## CTHT_0065560 Translation initiation factor, Chaetomium thermophilum [G0SG98]

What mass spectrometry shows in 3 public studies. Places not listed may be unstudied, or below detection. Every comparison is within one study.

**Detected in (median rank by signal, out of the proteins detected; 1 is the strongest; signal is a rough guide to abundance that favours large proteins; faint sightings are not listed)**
cultured cells: rank 870 of 5000 (1 study)
mycelium: rank 2500 of 3700 (1 study)

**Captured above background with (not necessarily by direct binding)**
SND3-TwinStrep/CCDC47-FLAG pull-down vs wild-type control pull-down, both in the ribosome-pellet fraction — ribosome-pellet fraction of anti-FLAG pull-downs from Chaetomium thermophilum membranes — quantified only in SND3/CCDC47 pellet (n=4)